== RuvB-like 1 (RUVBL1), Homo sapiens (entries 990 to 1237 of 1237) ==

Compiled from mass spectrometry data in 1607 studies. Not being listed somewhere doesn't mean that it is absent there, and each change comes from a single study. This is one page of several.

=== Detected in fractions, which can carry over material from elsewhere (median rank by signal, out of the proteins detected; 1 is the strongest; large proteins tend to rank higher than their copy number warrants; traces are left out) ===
Jurkat cells, extracellular vesicles: rank 420 of 3100 (2 studies, 350 to 490)
BEAS-2B cells, cytoplasm: rank 470 of 3800 (1 study)
HEK293 cells, nucleus: rank 260 of 1200 (1 study)
HEK293F cells, sucrose cushion pellet: rank 340 of 2000 (1 study)
kidney organoids, extracellular matrix: rank 460 of 3500 (1 study)
MDS-L cells, nucleus: rank 380 of 2400 (1 study)
HL-60 cells, nucleus: rank 310 of 1600 (2 studies, 150 to 470)
LS1034 cells, culture medium: rank 590 of 5700 (1 study)
fibroblasts, nucleus: rank 640 of 6600 (1 study)
umbilical vein endothelial cells, mitochondria (Homo sapiens with Acinetobacter baumannii): rank 400 of 2600 (1 study)
iPSC-derived astrocytes, extracellular vesicles (Homo sapiens with JC polyomavirus): rank 480 of 3600 (1 study)
SiHa cells, cytoplasm: rank 370 of 2200 (1 study)
HL-60 cells, SMA-resistant membranes: rank 300 of 1400 (1 study)
pancreatic ductal adenocarcinoma cells, secretome: rank 450 of 3100 (1 study)
MDA-MB-231 cells, membranes: rank 540 of 4300 (1 study)
SUIT-2 cells, culture medium: rank 350 of 1900 (1 study)
red blood cells, membranes: rank 270 of 1100 (1 study)
foreskin fibroblasts, cytoplasm: rank 630 of 5900 (1 study)
A3.01 cells, extracellular vesicles: rank 230 of 770 (1 study)
NLF cells, plasma membrane: rank 550 of 4300 (1 study)
16HBE14o- cells, microvesicles: rank 510 of 3800 (1 study)
Caco-2 cells, extracellular vesicles: rank 340 of 1700 (1 study)
Huh7 cells, polysomes: rank 280 of 1100 (1 study)
SK-N-BE(2)-C cells, plasma membrane: rank 590 of 4900 (1 study)
MDA-MB-231 cells, extracellular vesicles: rank 370 of 1900 (3 studies, 170 to 400)
MDA-MB-468 cells, culture medium: rank 420 of 2400 (1 study)
HT-29 cells, culture medium: rank 390 of 2200 (1 study)
fibroblasts, nucleus (Homo sapiens with Murine respirovirus): rank 690 of 6600 (1 study)
MOLM-13 cells, mitochondria: rank 390 of 2100 (1 study)
Huh7 cells, cytoplasm: rank 640 of 5700 (1 study)
mesenchymal stromal cells, extracellular vesicles: rank 400 of 2200 (1 study)
HEK293T cells, microsomes: rank 680 of 6400 (1 study)
coronary artery endothelial cells, nucleus: rank 300 of 1200 (1 study)
SK-N-AS cells, plasma membrane: rank 570 of 4400 (1 study)
HEK293T cells, culture medium: rank 350 of 1600 (1 study)
neuroblastoma xenograft, plasma membrane: rank 580 of 4300 (1 study)
iPSC-derived astrocytes, culture medium: rank 500 of 3100 (1 study)
A549 cells, culture medium: rank 470 of 2900 (2 studies, 380 to 560)
H522 cells, culture medium: rank 320 of 1300 (1 study)
H1975 cells, culture medium: rank 310 of 1200 (1 study)
fibroblasts, culture medium: rank 380 of 1700 (1 study)
SH-SY5Y cells, plasma membrane: rank 620 of 4600 (1 study)
COLO 205 cells, culture medium: rank 430 of 2200 (1 study)
KM12L4a cells, culture medium: rank 480 of 2700 (1 study)
SW480 cells, culture medium: rank 560 of 3700 (2 studies, 370 to 750)
HEK293 cells, polysome fractions 11-20: rank 440 of 2300 (1 study)
IMR-90 cells, insoluble fraction: rank 790 of 7300 (1 study)
iPSC-derived astrocytes, extracellular vesicles: rank 560 of 3600 (1 study)
MIA PaCa-2 cells, soluble fraction: rank 420 of 2000 (1 study)
trophectoderm stem cells, extracellular vesicles: rank 450 of 2300 (1 study)
cancer-associated fibroblasts, culture medium: rank 600 of 4100 (1 study)
bronchoalveolar lavage fluid, depleted of abundant proteins: rank 390 of 1700 (1 study)
L363 cells, cell surface: rank 520 of 3000 (1 study)
endothelial cells, extracellular vesicles: rank 320 of 1100 (1 study)
AGS cells, extracellular vesicles: rank 370 of 1400 (1 study)
A549 cells, nucleus: rank 380 of 1500 (1 study)
IMR-5 cells, plasma membrane: rank 660 of 4500 (1 study)
spinal cord, synaptoneurosomes: rank 740 of 5500 (1 study)
Caco-2 cells, culture medium: rank 470 of 2200 (1 study)
HUVEC, culture medium: rank 570 of 3100 (1 study)
AMO-1 cells, cell surface: rank 520 of 2600 (3 studies, 320 to 710)
ASC52telo cells, extracellular vesicles: rank 630 of 3700 (1 study)
fibroblasts, mitochondria: rank 500 of 2300 (1 study)
BV-173 cells, cell surface: rank 520 of 2500 (1 study)
U2OS cells, mitochondria-enriched membranes: rank 650 of 3900 (1 study)
KG-1a cells, SMA-resistant membranes: rank 540 of 2700 (1 study)
cerebral cortex, microvessels: rank 820 of 6100 (1 study)
RKO cells, culture medium: rank 490 of 2200 (1 study)
LoVo cells, culture medium: rank 490 of 2100 (1 study)
MDA-MB-231 cells, culture medium: rank 570 of 2800 (2 studies, 520 to 620)
U937 cells, culture medium: rank 490 of 2100 (1 study)
HNSCC cell lines, culture medium: rank 590 of 3000 (1 study)
SH-SY5Y cells, mitochondria: rank 590 of 3000 (1 study)
fetal cortex cerebroids, insoluble extracellular matrix fraction: rank 550 of 2500 (1 study)
C91/PL cells, virions (Homo sapiens with Human T-lymphotropic virus 1): rank 500 of 2100 (1 study)
breast adipose tissue, extracellular vesicles: rank 530 of 2300 (1 study)
KOPN-8 cells, cell surface: rank 520 of 2100 (1 study)
pancreatic stellate cells, culture medium: rank 520 of 2100 (1 study)
MM.1S cells, cell surface: rank 610 of 2900 (1 study)
glioblastoma cells, culture medium: rank 550 of 2300 (2 studies)
iPSC-derived motor neurons, synaptosomes: rank 660 of 3300 (1 study)
U2OS cells, microtubule-enriched residue: rank 620 of 2800 (1 study)
BEL-1 cells, cell surface: rank 560 of 2300 (1 study)
HCT116 cells, mitochondria: rank 610 of 2700 (1 study)
PANC-1 cells, culture medium: rank 640 of 2800 (1 study)
16HBE14o- cells, microvesicles (Homo sapiens with Mycobacteroides abscessus): rank 820 of 4500 (1 study)
HBEC34-KT cells, culture medium: rank 870 of 5000 (1 study)
REH cells, cell surface: rank 580 of 2300 (1 study)
umbilical vein endothelial cells, mitochondria: rank 670 of 2900 (1 study)
glioblastoma cells, mitochondria-associated membranes: rank 1100 of 7500 (1 study)
HEK293F cells, microsomes: rank 750 of 3500 (1 study)
RS4;11 cells, cell surface: rank 660 of 2600 (1 study)
SUP-B15 cells, cell surface: rank 630 of 2300 (1 study)
BxPC-3 cells, culture medium: rank 660 of 2600 (1 study)
fibroblasts, organelles: rank 1100 of 6700 (1 study)
Kelly cells, plasma membrane: rank 770 of 3400 (1 study)
N/TERT keratinocytes, cell surface: rank 720 of 2800 (1 study)
SEM cells, cell surface: rank 670 of 2400 (1 study)
TOM-1 cells, cell surface: rank 660 of 2300 (1 study)
EBV B lymphoblastoid cells, cell surface: rank 720 of 2700 (1 study)
NCCIT cells, membranes: rank 810 of 3400 (1 study)
fibroblasts, organelles (Homo sapiens with Murine respirovirus): rank 1100 of 6700 (1 study)
ARH-77 cells, cell surface: rank 700 of 2500 (1 study)
H1299 cells, nuclear inclusions: rank 820 of 3300 (1 study)
HEK293T cells, mitochondria: rank 760 of 2800 (1 study)
fibroblasts, mitochondria-enriched membranes: rank 800 of 3100 (1 study)
HEK293 cells, exported nanoparticle-condensate complexes: rank 730 of 2500 (1 study)
bronchial epithelial cells, mucus: rank 920 of 4000 (1 study)
retina, RIPA buffer extract: rank 1000 of 4600 (1 study)
pancreatic cancer cell lines, cell surface: rank 920 of 3600 (1 study)
angular gyrus, Sarkosyl-soluble fraction: rank 990 of 4000 (1 study)
ascites, extracellular vesicles: rank 860 of 2900 (1 study)
RPMI 8226 cells, cell surface: rank 970 of 3400 (1 study)
HEK293 cells, mitochondria: rank 1100 of 4200 (5 studies, 310 to 1400)
plasma cells, cell surface: rank 1000 of 3500 (1 study)
U2OS cells, mitochondrial membranes: rank 1000 of 3600 (1 study)
brain white matter, myelin: rank 1200 of 4600 (1 study)
retinal pigment epithelium, mitochondria-enriched fraction: rank 1200 of 4100 (1 study)
PC-3 cells, membranes: rank 1300 of 4600 (1 study)
retina, lysis buffer extract: rank 1300 of 4400 (1 study)
cerebral cortex, synaptoneurosomes: rank 1600 of 5400 (1 study)

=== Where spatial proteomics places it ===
nucleus: MRC-5 cells, U2OS cells, HCT116 cells
dense cytosol: MRC-5 cells, fibroblasts

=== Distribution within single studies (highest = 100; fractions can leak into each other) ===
autonomic ganglia cancer cell lines 100, soft tissue cancer cell lines 79, bone cancer cell lines 76, esophagus cancer cell lines 71, down to central nervous system cancer cell lines 47
HCC38 cells 100, BT-20 cells 87, T47D cells 83, HCC1143 cells 79, down to HCC1419 cells 54
liver sinusoidal endothelial cells 100, Kupffer cells 93, hepatic stellate cells 61, hepatocytes 26
induced pluripotent stem cells 100, embryoid bodies 98, foreskin fibroblasts 54
HT-29 cells 100, induced pluripotent stem cells 88, RKO cells 49
A375 cells 100, G-361 cells 76, RPMI-7951 cells 76, SH-4 cells 57, down to SK-MEL-3 cells 44
fractions of trophectoderm stem cells: whole 100, extracellular vesicles 79, nanovesicles 16
SK-N-AS cells 100, CAL-33 cells 68, HEK293T cells 58, Jurkat cells 39
SW1990 cells 100, MIA PaCa-2 cells 89, PANC-1 cells 85, Panc 10.05 cells 83, down to AsPC-1 cells 48
GIN28 cells membranes 100, astrocytes membranes 62, GIN8 cells membranes 48, GIN31 cells membranes 35
PANC-1 cells 100, PANC-1 and stellate cell co-culture 89, pancreatic stellate cells 18
PANC-1 cells 100, PANC-1 and stellate cell co-culture 94, pancreatic stellate cells 34
NIH:OVCAR-3 cells 100, OVSAHO cells 77, A2780 cells 74, ES-2 cells 72, down to CaOV3 cells 42
BT-549 cells 100, MCF10A cells 97, MDA-MB-231 cells 45
fractions of HEK293T cells: whole 100, microsomes 99, REEP5-positive ER membrane vesicles 47
fractions of HEK293T cells: whole 100, microsomes 83, SEC61b-positive ER membrane vesicles 43
fractions of MDA-MB-231 cells: small extracellular vesicles 100, blebbisomes 83, large extracellular vesicles 50, motile vesicles 42

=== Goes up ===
human 22Rv1 prostate cancer cells; PeS-9 (4 µM, 48 h) vs DMSO vehicle: 1.6x (n=3)
extracellular vesicles isolated from human amniotic fluid; term vs second trimester gestation: 2x (n=6)
extracellular vesicles isolated from the interstitium of human colon tissue; colon tumour vs non-tumour mucosa: 2.3x (n=10)
human neocortex-derived neuroepithelial stem cell cultures; 30 days of differentiation vs undifferentiated stem cells: 2.7x (n=3)
human neocortex-derived neuroepithelial stem cell cultures; 60 days of differentiation vs undifferentiated stem cells: 2.8x (n=3)
human neocortex-derived neuroepithelial stem cell cultures; 90 days of differentiation vs undifferentiated stem cells: 2.3x (n=3)
human neocortex-derived neuroepithelial stem cell cultures; 120 days of differentiation vs undifferentiated stem cells: 2.2x (n=2)
culture medium of human HaCaT keratinocytes; V8 protease (24 h) vs vehicle control: 1.7x (n=5)
human HEK293T cells; MG132 vs DMSO in cysteine-free medium: 1.9x (n=4)
hepatic progenitor cells (day 9 of differentiation) derived from human embryonic stem cells; HNF4A DNA-binding domain deletion vs wild type, at day 9: 1.5x (n=4)
human induced pluripotent stem cells 201B7 vs human dermal fibroblasts HDF1388 in culture; iPSC 201B7 vs parental dermal fibroblasts: 1.6x (n=3)
infrarenal abdominal aorta tissue from human adults; aneurysm tissue without thrombus vs control aorta: 2.8x (n=5)
human K029A melanoma cells; chronic BRAF-inhibitor resistant vs parental, both DMSO-treated: 1.7x (n=3)
human K562 chronic myeloid leukemia cells and their imatinib-resistant derivative ImR; imatinib-resistant ImR vs parental K562, both drug-free: 1.5x (n=4)
liver tissue from patients with hepatocellular carcinoma; hepatocellular carcinoma tumor vs adjacent non-tumor tissue: 1.9x (n=124)
liver tissue of hepatocellular carcinoma patients; hepatocellular carcinoma tumor vs matched adjacent non-tumor tissue: 1.9x (n=8)
formalin-fixed paraffin-embedded liver tissue from patients with hepatocellular carcinoma; lymphocyte-rich hepatocellular carcinoma vs adjacent normal tissue: 1.8x (n=13)
RIPA-soluble protein fraction of human liver tissue; severe alcohol-related hepatitis vs healthy liver: 1.8x (n=11)
RIPA-soluble protein fraction of human liver tissue; severe alcohol-related hepatitis vs alcohol-related cirrhosis: 1.6x (n=12)
serum-free culture medium of human MDA-MB-231 breast cancer cells; palbociclib (7 days) vs DMSO: 1.3x (n=3)
primary human myotubes differentiated in culture from skeletal muscle myoblasts in serum-free medium; IGF1 supplementation vs none, day 3 of differentiation: 1.9x (n=4)
primary human myotubes differentiated in culture from skeletal muscle myoblasts in serum-free medium; IGF1 supplementation vs none, day 5 of differentiation: 2.2x (n=4)
primary human myotubes differentiated in culture from skeletal muscle myoblasts in serum-free medium; IGF1 supplementation vs none, day 7 of differentiation: 1.7x (n=4)
primary human myotubes differentiated in culture from skeletal muscle myoblasts in serum-free medium; IGF1 supplementation vs none, day 8 of differentiation: 1.6x (n=4); this study has 4 more such comparisons
formalin-fixed paraffin-embedded pancreas tissue from people; acinar cell carcinoma vs normal: 1.6x (n=9)
formalin-fixed paraffin-embedded pancreas tissue from people; pancreatoblastoma vs normal: 1.8x (n=9)
formalin-fixed paraffin-embedded pancreas tissue from people; pancreatic ductal adenocarcinoma vs normal: 1.6x (n=9)
vastus lateralis muscle of healthy young men; 14 days of knee-brace immobilization vs baseline: 1.8x (n=18)
sonicate fluid from arthroplasty components removed at revision surgery from people; periprosthetic joint infection vs non-infectious arthroplasty failure: 1.9x (n=24)
sputum of adults and adolescents; primary ciliary dyskinesia vs cystic fibrosis before therapy: 1.6x (n=29)
laser-microdissected grey matter of temporal cortex from human post-mortem brain; semantic dementia vs non-demented controls: 1.5x (n=22)
culture supernatant of human U937 cells; TNF plus Smac mimetic plus IDN-6556 (3 h) vs untreated: 1.6x (n=4)

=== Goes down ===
human ASC/TERT1 adipose-derived mesenchymal stem cells carrying an empty vector; osteogenic induction for 14 days vs growth medium (day 0), mock control cells: 1.6x (n=3)
high-abundance-protein-depleted serum from adult humans; COVID-19 patients vs healthy controls: 1.6x (n=7)
esophageal biopsies from humans; Barrett's esophagus vs normal esophagus: 1.8x (n=5)
laser-microdissected epithelial cells from human fallopian tube lesions and high-grade serous carcinoma; invasive carcinoma vs FOXJ1-negative epithelium: 1.5x (n=6)
human HCT116 colorectal cancer cells; CSC-enriched spheroids in serum-free 3D culture vs adherent parental cells in serum-containing medium: 1.6x (n=3)
human induced pluripotent stem cells undergoing hepatogenic differentiation; day 12 of hepatogenic differentiation vs day 0 undifferentiated: 3.4x (n=4)
human induced pluripotent stem cells undergoing hepatogenic differentiation; day 12 of HC3X differentiation vs day 0 undifferentiated: 4.8x (n=4)
human induced pluripotent stem cells undergoing hepatogenic differentiation; day 20 of HC3X differentiation vs day 0 undifferentiated: 5.1x (n=4)
induced hepatocytes differentiated from human iPSCs in culture vs human induced pluripotent stem cells; induced hepatocytes vs iPSCs, both control: 2.4x (n=5)
human hiPSC-derived Ngn2-induced neurons vs human hiPSCs; Ngn2-induced neurons (18 days) vs hiPSCs: 2.3x (n=2)
H9 human embryonic stem cells differentiating into induced neurons by NGN2 induction; day 2 vs day 0 of neuronal differentiation: 1.3x (n=2)
H9 human embryonic stem cells differentiating into induced neurons by NGN2 induction; day 6 vs day 0 of neuronal differentiation: 1.4x (n=2)
H9 human embryonic stem cells differentiating into induced neurons by NGN2 induction; day 8 vs day 0 of neuronal differentiation: 1.3x (n=2)
H9 human embryonic stem cells differentiating into induced neurons by NGN2 induction; day 10 vs day 0 of neuronal differentiation: 1.4x (n=2)
H9 human embryonic stem cells differentiating into induced neurons by NGN2 induction; day 12 vs day 0 of neuronal differentiation: 1.3x (n=2)
human iPSC-derived NGN2-induced glial-free excitatory neurons (igNeurons) differentiated from iPSCs; day 40 neurons vs undifferentiated iPSCs: 2.2x (n=3)
human iPSC-derived cardiomyocytes; day 60 vs day 5 of maturation, cTnC D65A mutant: 2x (n=3)
human iPSC-derived endothelial cells vs human induced pluripotent stem cells; iPSC-derived endothelial cells (day 21) vs undifferentiated iPSCs: 1.7x (n=3)
human induced pluripotent stem cells differentiated into keratinocytes in culture; day 17 of differentiation vs day 0: 1.6x (n=5)
human KOLF2.1J iPSCs differentiated into neurons in culture; day 7 of neuronal differentiation vs undifferentiated iPSCs: 1.5x (n=5)
human KOLF2.1J iPSCs differentiated into neurons in culture; day 10 of neuronal differentiation vs undifferentiated iPSCs: 1.6x (n=5)
human Ff-I01 iPSCs differentiated into hepatocyte-like cells in 2D culture; day 7 of differentiation vs day 0 iPSCs: 1.4x (n=3)
human Ff-I01 iPSCs differentiated into hepatocyte-like cells in 2D culture; day 9 of differentiation vs day 0 iPSCs: 1.7x (n=3)
human Ff-I01 iPSCs differentiated into hepatocyte-like cells in 2D culture; day 11 of differentiation vs day 0 iPSCs: 2.3x (n=3)
human Ff-I01 iPSCs differentiated into hepatocyte-like cells in 2D culture; day 13 of differentiation vs day 0 iPSCs: 3.4x (n=3); this study has 2 more such comparisons
human jejunal enteroids derived from adult stem cells; apical-out suspension culture vs Matrigel culture, both in differentiation medium for 6 days: 1.6x (n=4)
immortalized human KM155C25 skeletal muscle satellite cells; differentiation day 4 (96 h) vs proliferating myoblasts (day -1): 1.4x (n=3)
fresh-frozen tumour tissue from patients with liver or bile duct cancers; hepatocellular carcinoma vs intrahepatic cholangiocarcinoma on normal liver: 1.8x (n=6)
human LUHMES cells differentiated towards neurons in culture; day 15 of differentiation vs day 0, wild type: 1.6x (n=3)
monocyte-derived myeloid cells from healthy human blood donors vs monocytes from healthy human blood donors; M1 macrophages vs monocytes: 2.3x (n=3)
monocyte-derived myeloid cells from healthy human blood donors vs monocytes from healthy human blood donors; M2 macrophages vs monocytes: 2.3x (n=3)
human MCF10A cells; TGF-β1 (10 days) vs untreated: 1.4x (n=2)
human MDA-MB-231 breast cancer cells vs human MCF-10A breast epithelial cells; MDA-MB-231 triple-negative breast cancer cells vs non-tumorigenic MCF-10A cells: 2.2x (n=9)
WHO grade I meningioma tumour tissue from patients; formalin-fixed paraffin-embedded vs fresh frozen preservation: 1.6x (n=8)
human PC3 prostate cancer cells vs human RWPE-1 benign prostate epithelial cells; PC3 prostate cancer cells vs benign RWPE-1 cells, both in MEM: 2.2x (n=3)
human erythrocytes isolated from peripheral blood vs human circulating reticulocytes isolated from peripheral blood; erythrocytes vs circulating reticulocytes: 1.6x (n=4)
human SH-SY5Y neuroblastoma cells; differentiated vs undifferentiated, wild type: 1.7x (n=3)
human SUM159 breast cancer cells; MZ1-resistant vs parental: 1.6x (n=4)
PMA-differentiated human THP-1 macrophages vs human THP-1 cells; PMA-differentiated M0 macrophages vs undifferentiated THP-1 monocytes: 1.6x (n=3)

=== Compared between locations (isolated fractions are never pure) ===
Homo sapiens; primary adipocytes vs stromal vascular fraction: 1.7x lower (n=7)
extracellular vesicles isolated by density gradient from postmortem brain tissue of individuals with Alzheimer's disease; density fraction 4 (endo-lysosomal-enriched EVs) vs fraction 1 (plasma membrane-enriched EVs): 1.9x higher (n=8)
archival FFPE triple-negative breast cancer tissue, laser-microdissected cellular neighborhoods; immune-enriched vs tumor-enriched cellular neighborhood: 1.7x lower (n=4)
Homo sapiens; cancer-associated fibroblasts vs cancer cell lines: 1.9x lower (n=3)
Homo sapiens CD4+ T cells; nucleus vs cytosol, resting cells: 1.8x higher (n=3)
cortical brain tissue of healthy adult humans; isolated cerebral vessels vs bulk cortical tissue: 5.1x higher (n=4)
Homo sapiens cultured cells; nucleus vs cytoplasm in mock-infected cells: 2.8x higher (n=4)
conditioned medium of human DiFi colorectal cancer cells; supermeres vs extracellular vesicle pellet, 2D culture: 32x lower (n=3)
conditioned medium of human DiFi colorectal cancer cells; supermeres vs extracellular vesicle pellet, 3D culture: 35x lower (n=3)
conditioned medium of human DiFi colorectal cancer cells grown in a 3D hollow-fiber bioreactor; heavy EVs vs small EVs: quantified only in Small EVs (n=4)
conditioned medium of human DiFi colorectal cancer cells grown in a 3D hollow-fiber bioreactor; non-vesicular fraction vs small EVs: quantified only in Small EVs (n=4)
Homo sapiens; embryonic stem cells vs foreskin fibroblasts: 1.7x higher (n=3)
laser-capture microdissected formalin-fixed lung tissue from humans; epithelium overlying fibroblastic foci vs IPF alveoli: 2.3x higher (n=11)
laser-microdissected epithelial cells from human fallopian tube lesions and high-grade serous carcinoma; FOXJ1-positive vs FOXJ1-negative epithelium: 2x higher (n=25)
Homo sapiens; fibroblasts vs iPSCs: 1.8x lower (n=3)
Homo sapiens foreskin fibroblasts; nuclear vs cytoplasmic fraction, mock-infected: 4.1x higher (n=3)
Homo sapiens plasma membrane; HBMEC/ciB vs hCMEC/D3 plasma membrane: 1.7x higher (n=3)
Homo sapiens; hepatic stellate cells vs hepatocytes: 2.5x higher (n=3)
Homo sapiens; Huh-7 Lunet hepatoma cells vs HEK293 cells: 1.8x lower (n=4)
Homo sapiens; hiPS cells vs HEK293 cells, both carrying inducible KRAB-dCas9: 1.7x lower (n=3)
Homo sapiens; KURAMOCHI vs NIHOVCAR3 cells: 1.7x lower (n=6)
Homo sapiens; liver sinusoidal endothelial cells vs hepatocytes: 3.9x higher (n=3)
Homo sapiens; low-density vs normal-density neutrophils, both after surgery: 3x higher (n=4)
extracellular vesicles from human MDA-MB-231 breast cancer cells; MoVes vs small EVs: 2.2x lower (n=3)
human neural stem cells; nucleus vs whole cell input: 1.5x higher (n=4)
human neural stem cells; nucleus vs cytosol: 1.5x higher (n=4)
Homo sapiens; stroma vs tumor epithelium: 2x lower (n=15)
Homo sapiens; PC3 vs 22RV1 cells, both vehicle controls in full medium: 1.6x higher (n=2)
Homo sapiens; RKO cells vs iPSCs: 1.8x lower (n=3)
Homo sapiens; subacromial bursa vs supraspinatus tendon: 1.5x higher (n=7)
human SW480 colorectal cancer cells; small extracellular vesicles vs cell lysate: 1.7x lower (n=3)
human SW480 colorectal cancer cells; small membrane-bound remnants vs cell lysate: 2x higher (n=3)
human SW620 colorectal cancer cells; small extracellular vesicles vs cell lysate: 3.4x lower (n=3)
human SW620 colorectal cancer cells; large extracellular vesicles vs cell lysate: 2.1x lower (n=3)
Homo sapiens trophectoderm stem cells; extruded nanovesicles vs whole cell lysate: 6.3x lower (n=5)

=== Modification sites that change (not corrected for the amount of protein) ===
K427 acetylation (Q9Y265): human HAP1 cells; HDAC3 knockout with catalytically inactive HDAC3 vs wild type: 1.6x lower (n=3)
K7 acetylation (Q9Y265): human HAP1 cells; HDAC3 knockout with catalytically inactive HDAC3 vs wild type: 1.4x lower (n=3)